**SM 42:2;O2**

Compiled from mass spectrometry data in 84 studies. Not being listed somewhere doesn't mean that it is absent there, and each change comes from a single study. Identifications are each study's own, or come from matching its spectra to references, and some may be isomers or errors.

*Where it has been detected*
* blood plasma (Homo sapiens): 10 studies
* liver (Mus musculus): 7 studies
* blood serum (Homo sapiens): 4 studies
* blood plasma (Mus musculus): 4 studies
* bone marrow-derived macrophages (Mus musculus): 3 studies
* cerebral cortex (Mus musculus): 3 studies
* blood plasma (Rattus norvegicus): 3 studies
* left ventricle (Homo sapiens): 2 studies
* brain (Mus musculus): 2 studies
* kidney (Mus musculus): 2 studies
* peritoneal macrophages (Mus musculus): 2 studies
* basal ganglia (Mus musculus): 2 studies
* cerebellum (Mus musculus): 2 studies
* hippocampus (Mus musculus): 2 studies
* hypothalamus (Mus musculus): 2 studies
* medulla (Mus musculus): 2 studies
* midbrain (Mus musculus): 2 studies
* olfactory bulb (Mus musculus): 2 studies
* pons (Mus musculus): 2 studies
* thalamus (Mus musculus): 2 studies
* blood serum (Mus musculus): 2 studies
* heart (Mus musculus): 2 studies
* blood plasma (Bos taurus): 1 study
* uterine flush (Bos taurus): 1 study
* follicular fluid (Bos taurus): 1 study
* duodenum (Canis lupus familiaris): 1 study
* ileum (Canis lupus familiaris): 1 study
* colon (Canis lupus familiaris): 1 study
* rectum (Canis lupus familiaris): 1 study
* 17CM98 cells (Canis lupus familiaris): 1 study
* Abram cells (Canis lupus familiaris): 1 study
* Angus cells (Canis lupus familiaris): 1 study
* Bliley cells (Canis lupus familiaris): 1 study
* C2 cells (Canis lupus familiaris): 1 study
* CML10C2 cells (Canis lupus familiaris): 1 study
* CML6M cells (Canis lupus familiaris): 1 study
* CMT12 cells (Canis lupus familiaris): 1 study
* CMT27 cells (Canis lupus familiaris): 1 study
* CTAC cells (Canis lupus familiaris): 1 study
* Cindy-HSA cells (Canis lupus familiaris): 1 study
* D17 cells (Canis lupus familiaris): 1 study
* DH82 cells (Canis lupus familiaris): 1 study
* Den-HSA cells (Canis lupus familiaris): 1 study
* Gracie cells (Canis lupus familiaris): 1 study
* HMPOS cells (Canis lupus familiaris): 1 study
* Jones cells (Canis lupus familiaris): 1 study
* Kinsey cells (Canis lupus familiaris): 1 study
* McKinley cells (Canis lupus familiaris): 1 study
* Moresco cells (Canis lupus familiaris): 1 study
* Nike cells (Canis lupus familiaris): 1 study
* OS24 cells (Canis lupus familiaris): 1 study
* OSA8 cells (Canis lupus familiaris): 1 study
* PARKS cells (Canis lupus familiaris): 1 study
* SB cells (Canis lupus familiaris): 1 study
* STSA-1 cells (Canis lupus familiaris): 1 study
* Tyler1 cells (Canis lupus familiaris): 1 study
* Tyler2 cells (Canis lupus familiaris): 1 study
* Yamane cells (Canis lupus familiaris): 1 study
* skeletal muscle (Danio rerio): 1 study
* fruit (Fragaria x ananassa): 1 study
* whole body (Haemonchus contortus): 1 study
* HEK293 cells (Homo sapiens): 1 study
* MDA-MB-468 cells (Homo sapiens): 1 study
* SKOV3IP1 cells (Homo sapiens): 1 study
* urine (Homo sapiens): 1 study
* kidney (Homo sapiens): 1 study
* bronchoalveolar lavage fluid (Homo sapiens): 1 study
* K562 cells (Homo sapiens): 1 study
* tongue (Homo sapiens): 1 study
* CD4+ T cells (Homo sapiens): 1 study
* Th17 cells (Homo sapiens): 1 study
* breast milk (Homo sapiens): 1 study
* subcutaneous adipose tissue (Homo sapiens): 1 study
* visceral adipose tissue (Homo sapiens): 1 study
* liver (Homo sapiens): 1 study
* 22Rv1 cells (Homo sapiens): 1 study
* HCT116 cells (Homo sapiens): 1 study
* A375 cells (Homo sapiens): 1 study
* hippocampus (Homo sapiens): 1 study
* HCT116 spheroids (Homo sapiens): 1 study
* HT-29 spheroids (Homo sapiens): 1 study
* aortic valve (Homo sapiens): 1 study
* U2OS cells (Homo sapiens): 1 study
* MIA PaCa-2 cells (Homo sapiens): 1 study
* frontal cortex (Homo sapiens): 1 study
* blood (Homo sapiens): 1 study
* RCC4 cells (Homo sapiens): 1 study
* adipocyte spheroids (Homo sapiens): 1 study
* A549 cells (Homo sapiens): 1 study
* juvenile whole animal (Metacarcinus magister): 1 study
* C2C12 cells (Mus musculus): 1 study
* adrenal gland (Mus musculus): 1 study
* brown adipose tissue (Mus musculus): 1 study
* eye (Mus musculus): 1 study
* skeletal muscle (Mus musculus): 1 study
* testis (Mus musculus): 1 study
* white adipose tissue (Mus musculus): 1 study
* cecal contents (Mus musculus): 1 study
* proximal small intestine (Mus musculus): 1 study
* distal small intestine (Mus musculus): 1 study
* gastric antrum (Mus musculus): 1 study
* gastric corpus (Mus musculus): 1 study
* retina (Mus musculus): 1 study
* lung airways (Mus musculus): 1 study
* blood serum (Mus musculus with Toxoplasma gondii): 1 study
* liver tumor (Mus musculus): 1 study
* CD8+ T cells (Mus musculus): 1 study
* mPDAC1 cells (Mus musculus): 1 study
* pancreatic tumor cancer cells (Mus musculus): 1 study
* pancreatic cancer cells (Mus musculus): 1 study
* feces (Mus musculus): 1 study
* cultured cells (Mycoplasma mycoides): 1 study
* leaf (Ocimum basilicum): 1 study
* blood serum (Rattus norvegicus): 1 study
* hippocampus (Rattus norvegicus): 1 study
* gastrocnemius muscle (Rattus norvegicus): 1 study
* heart (Rattus norvegicus): 1 study
* kidney (Rattus norvegicus): 1 study
* lung (Rattus norvegicus): 1 study
* liver (Rattus norvegicus): 1 study
* brown adipose tissue (Rattus norvegicus): 1 study
* white adipose tissue (Rattus norvegicus): 1 study

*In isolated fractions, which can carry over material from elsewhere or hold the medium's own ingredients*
* blood plasma, HDL (Homo sapiens): 1 study
* frontal cortex, extracellular vesicles (Homo sapiens): 1 study
* gastric corpus, isolated glands (Mus musculus): 1 study
* endothelial cells, extracellular vesicles (Mus musculus): 1 study
* skeletal muscle, mitochondria (Mus musculus): 1 study

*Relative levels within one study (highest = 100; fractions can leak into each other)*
* Mus musculus: medulla 100, pons 80, thalamus 59, cerebellum 44, down to hippocampus 13

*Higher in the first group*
* tricuspid aortic valve tissue from female patients with fibro-calcific aortic valve disease | fibrotic vs mildly diseased section | 1.8-fold (n=6)
* tricuspid aortic valve tissue from female patients with fibro-calcific aortic valve disease | calcific vs mildly diseased section | 1.8-fold (n=6)
* plasma of postmenopausal women | depression symptoms vs no depression symptoms, in postmenopausal women | 2.6-fold (n=31)
* activated OT-I CD8+ T cells from mice expanded in culture | phosphoethanolamine (5 days) vs control medium | 1.8-fold (n=5)
* cerebellum of male and female C57BL/6NCrl mice | 16 weeks vs 3 weeks old | 1.6-fold (n=16)
* cerebral cortex of male and female C57BL/6NCrl mice | 16 weeks vs 3 weeks old | 1.6-fold (n=16)
* human H1299 lung cancer cells | 1 µM ARC39 (24 h) vs vehicle (0.1% DMSO) | 1.5-fold (n=3)
* human HCT 116 colon carcinoma cells | outer layer of 3D spheroid vs 2D monolayer | 1.5-fold (n=4)

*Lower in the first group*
* plasma of 36-week-old non-obese diabetic (NOD) mice | diabetic (type 1 diabetes) vs non-diabetic | 2.9-fold (n=30)
* blood plasma of B16F10 melanoma-bearing C57BL/6 mice | SCD inhibitor CAY10566 vs vehicle, both on low oleic acid diet | 2.7-fold (n=6)
* blood plasma of rats fed a high-fat diet vs blood plasma of rats fed a low-fat control diet | high-fat diet vs low-fat control diet, after meal | 1.7-fold (n=10)
* plasma of Ldlr-/- mice fed a 60% high-fat diet for 16 weeks | myriocin vs no myriocin, both on cis-unsaturated high-fat diet | 2.2-fold (n=5)
* plasma of Ldlr-/- mice fed a 60% high-fat diet for 16 weeks | myriocin vs no myriocin, both on trans-unsaturated high-fat diet | 2.5-fold (n=5)
* mouse pancreatic ductal adenocarcinoma mPDAC1 cells cultured in RPMI | alpha-eleostearic acid (50 uM, 24 h) vs vehicle, in RPMI | 1.6-fold (n=3)
* mouse pancreatic ductal adenocarcinoma mPDAC1 cells cultured in tumor interstitial fluid medium (TIFM) | alpha-eleostearic acid (50 uM, 24 h) vs vehicle, in TIFM | 1.7-fold (n=3)

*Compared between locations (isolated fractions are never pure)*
* Mus musculus | cerebellum vs cerebral cortex, both 16 weeks old | 2.1-fold higher (n=16)
* brain regions of 92-week-old wild-type C57BL/6N mice | cerebellum vs cerebral cortex | 1.6-fold higher (n=16)
* Mus musculus | liver vs kidney, both saline-treated | 1.9-fold higher (n=5)